LPG 22:5

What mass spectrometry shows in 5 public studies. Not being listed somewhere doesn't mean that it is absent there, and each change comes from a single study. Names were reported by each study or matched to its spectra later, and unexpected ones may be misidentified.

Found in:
• liver (Mus musculus); 2 studies
• brain organoids (Homo sapiens); 1 study
• adrenal gland (Mus musculus); 1 study
• testis (Mus musculus); 1 study
• cerebral cortex (Mus musculus); 1 study
• skeletal muscle (Mus musculus); 1 study
• Neuro2A cells (Mus musculus); 1 study

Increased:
• cerebral cortex of male C57BL/6J mice; aged (112 weeks) vs young (8 weeks): 3.1-fold (n=5)
• liver of male C57BL/6J mice; aged (112 weeks) vs young (8 weeks): 2.3-fold (n=5)

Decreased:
• testis of 8-10 week old male C57BL/6J mice; Fads2 knockout vs wild type: 65-fold (n=3)